## LILRB4 – Leukocyte immunoglobulin-like receptor subfamily B member 4 in Homo sapiens [Q8NHJ6]

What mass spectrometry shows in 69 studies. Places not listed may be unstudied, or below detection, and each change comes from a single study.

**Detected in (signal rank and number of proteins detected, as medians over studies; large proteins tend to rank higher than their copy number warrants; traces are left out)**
• monocyte-derived macrophages [rank 1100 of 4300 (9 studies, middle half 760 to 1600)]
• urine [rank 760 of 2000 (7 studies, 520 to 1100)]
• pleura [rank 1300 of 5500 (1 study)]
• macrophages [rank 1100 of 3600 (2 studies, 930 to 1300)]
• MV4-11 cells [rank 2000 of 6700 (5 studies, 1600 to 2800)]
• THP-1 cells [rank 2000 of 6000 (11 studies, middle half 1600 to 2600)]
• Burkitt lymphoma tumor [rank 2000 of 4900 (1 study)]
• OCI-AML5 cells [rank 2300 of 5900 (1 study)]
• tumor-associated macrophages [rank 2200 of 4700 (2 studies, 1200 to 3100)]
• RPMI-8226 cells [rank 2500 of 6200 (2 studies, 1900 to 3100)]
• monocytes (Homo sapiens with Zika virus) [rank 1700 of 2800 (1 study)]
• circulating osteoprogenitor cells [rank 1700 of 2900 (1 study)]
• monocytes [rank 1900 of 3400 (2 studies, 1700 to 2100)]
• NCI-H929 cells [rank 3100 of 8500 (1 study)]
• AMO-1 cells [rank 2500 of 5300 (1 study)]
• OCI-AML3 cells [rank 2300 of 4300 (3 studies, 2000 to 2600)]
• MOLM-13 cells [rank 3300 of 7600 (2 studies, 2800 to 3700)]
• MM.1S cells [rank 3200 of 6800 (3 studies, 2200 to 4800)]
• SIG-M5 cells [rank 3000 of 5800 (1 study)]
• iPSC-derived macrophages [rank 3800 of 9100 (1 study)]
• OCI-AML2 cells [rank 3200 of 6100 (1 study)]
• ML-2 cells [rank 3300 of 5800 (1 study)]
• THP-1 macrophages [rank 3200 of 5500 (3 studies, 2600 to 4900)]
• THP-1 cells (Homo sapiens with Semliki Forest virus) [rank 3000 of 4900 (1 study)]
• HMy2.C1R cells [rank 3900 of 7700 (1 study)]
• Mono-Mac-6 cells [rank 3500 of 6000 (1 study)]
• OPM-2 cells [rank 4300 of 8100 (1 study)]
• EOL-1 cells [rank 4000 of 5900 (1 study)]
• lung [rank 5100 of 8800 (1 study)]
• LP-1 cells [rank 5600 of 8100 (1 study)]
• head and neck squamous cell carcinoma tumor [rank 6000 of 9200 (1 study)]

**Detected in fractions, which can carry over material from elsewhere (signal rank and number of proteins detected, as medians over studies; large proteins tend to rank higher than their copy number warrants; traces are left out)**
• THP-1 cells, cell surface [rank 60 of 540 (1 study)]
• EBV B lymphoblastoid cells, cell surface [rank 180 of 2700 (1 study)]
• plasma cells, cell surface [rank 230 of 3500 (1 study)]
• ARH-77 cells, cell surface [rank 260 of 2500 (1 study)]
• AMO-1 cells, cell surface [rank 290 of 2600 (3 studies, 190 to 500)]
• monocytes, cell surface [rank 140 of 500 (1 study)]
• CD14+ monocytes, cell surface [rank 140 of 500 (1 study)]
• myeloma cell lines, cell surface [rank 210 of 850 (1 study)]
• myeloma plasma cells, cell surface [rank 400 of 2000 (1 study)]
• urine, extracellular vesicles [rank 570 of 2800 (2 studies, 540 to 600)]
• RPMI 8226 cells, cell surface [rank 620 of 2900 (2 studies, 610 to 630)]
• RS4;11 cells, cell surface [rank 590 of 2400 (1 study)]

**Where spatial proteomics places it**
• plasma membrane [THP-1 cells]

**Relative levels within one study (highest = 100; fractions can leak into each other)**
• EBV B lymphoblastoid cells cell surface 100, KOPN-8 cells cell surface 12, TOM-1 cells cell surface 12, RS4;11 cells cell surface 10, down to SUP-B15 cells cell surface 2
• OCI-AML3 cells 100, OCI-AML5 cells 98, MV4-11 cells 80, THP-1 cells 68, down to RS4;11 cells 14

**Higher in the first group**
• IFNα2a vs untreated [cell surface-enriched proteins from primary human CD14+ monocytes cultured overnight]: 2.1x (n=5)
• IFNα2a vs untreated [cell surface-enriched proteins from primary human pan-monocytes cultured overnight]: 1.9x (n=2)
• CAF-induced MDSC vs immature dendritic cells [monocyte-derived myeloid cells from healthy human blood donors]: 2.6x (n=3)
• TNF plus cycloheximide (4 h) vs before treatment [culture supernatant of human THP-1 cells]: 6.5x (n=4)
• TNF plus cycloheximide (24 h) vs before treatment [culture supernatant of human THP-1 cells]: 2.8x (n=4)
• 40 nM bis-HTE-dd-cGAMP for 18 h vs untreated [human THP-1 monocytic cells]: 1.6x (n=4)

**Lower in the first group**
• subarachnoid hemorrhage vs control [cerebrospinal fluid from human patients]: 1.5x (n=4)
• M2a vs M1 polarization, both in 2D culture [human macrophages cultured on type I collagen]: 4.6x (n=2)
• 100 nM crenolanib vs DMSO control [extracellular vesicles secreted by human MOLM-14 acute myeloid leukemia cells]: 1.5x (n=3)
• 10 nM crenolanib plus 50 nM HPI-1 vs DMSO control [extracellular vesicles secreted by human MOLM-14 acute myeloid leukemia cells]: 1.4x (n=3)
• M2a (M-CSF, then IL-4 and IL-13) vs M1 (GM-CSF, then LPS and IFN-γ) [primary human monocyte-derived macrophages differentiated in vitro from blood CD14+ monocytes]: 3.7x (n=4)
• M2c (M-CSF, then IL-10) vs M1 (GM-CSF, then LPS and IFN-γ) [primary human monocyte-derived macrophages differentiated in vitro from blood CD14+ monocytes]: 2.9x (n=4)
• 20 nm ammonium gold nanoparticles (15 µg/mL, 24 h) vs untreated [undifferentiated human THP-1 monocytic cells]: 2.2x (n=3)
• Semliki Forest virus infection vs mock [human THP-1 cells]: 2.7x (n=4)
• MVA infection (4 h) vs mock-infected (4 h) [PMA-differentiated human THP-1 macrophages]: 1.7x (n=2)
• MVA infection (12 h) vs mock-infected (12 h) [PMA-differentiated human THP-1 macrophages]: 2.5x (n=2)
• MVA infection with cytosine arabinoside (12 h) vs mock-infected (12 h) [PMA-differentiated human THP-1 macrophages]: 2.3x (n=2)
• PMA-differentiated M0 macrophages vs undifferentiated THP-1 monocytes [PMA-differentiated human THP-1 macrophages vs human THP-1 cells]: 1.9x (n=3)

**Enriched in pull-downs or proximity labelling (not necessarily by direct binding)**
• galectin-9 IP vs isotype IgG IP [anti-galectin-9 immunoprecipitates from human monocyte-derived dendritic cells vs anti-IgG isotype control immunoprecipitates from human monocyte-derived dendritic cells]: quantified only in Gal9 IP (n=3)

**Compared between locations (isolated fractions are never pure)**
• RS4;11 B-ALL cells vs EBV B lymphoblastoid cells [Homo sapiens cell surface]: 7.7x lower (n=3)

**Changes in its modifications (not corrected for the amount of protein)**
• S252 phosphorylation (Q8NHJ6): DYRK1A(WT)-SFB overexpression vs parental [human RPE-1 retinal pigment epithelial cells]: 2x higher (n=4)
• S252 phosphorylation (Q8NHJ6): kinase-dead DYRK1A(K188R)-SFB vs wild-type DYRK1A-SFB overexpression [human RPE-1 retinal pigment epithelial cells]: 2x lower (n=4)
• S318 phosphorylation (Q8NHJ6): M2a (M-CSF, then IL-4 and IL-13) vs M1 (GM-CSF, then LPS and IFN-γ) [primary human monocyte-derived macrophages differentiated in vitro from blood CD14+ monocytes]: 4.7x lower (n=4)
• S319 phosphorylation (Q8NHJ6): M2a (M-CSF, then IL-4 and IL-13) vs M1 (GM-CSF, then LPS and IFN-γ) [primary human monocyte-derived macrophages differentiated in vitro from blood CD14+ monocytes]: 4.5x lower (n=4)
• Y360 phosphotyrosine (Q8NHJ6): pirtobrutinib vs DMSO in wild-type BTK cells [human TMD8 lymphoma cells expressing BTK]: 1.9x higher (n=2)
• Y360 tyrosine phosphorylation (Q8NHJ6): 3-IB-PP1 (15 min) vs DMSO [human TMD8 B-cell lymphoma cells expressing analog-sensitive CSK-T266G]: 1.9x higher (n=2)
• Y360 tyrosine phosphorylation (Q8NHJ6): CSK inhibitor (15 min) vs DMSO [human TMD8 B-cell lymphoma cells]: 3.1x higher (n=3)
• Y360 tyrosine phosphorylation (Q8NHJ6): CSK inhibitor (120 min) vs DMSO [human TMD8 B-cell lymphoma cells]: 2.1x higher (n=3)